## Glycine max C2 domain-containing protein (LOC100804602)

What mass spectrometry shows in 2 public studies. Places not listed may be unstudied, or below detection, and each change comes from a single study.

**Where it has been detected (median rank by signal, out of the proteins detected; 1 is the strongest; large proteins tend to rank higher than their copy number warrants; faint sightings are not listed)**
  root  #2300 of 5500 (1 study)
  radicle  #1800 of 3100 (1 study)

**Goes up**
  flooding (2 days) vs non-flooded, in wild type, in roots including hypocotyl of 4-day-old soybean seedlings, cultivar Enrei: 1.5-fold (n=3)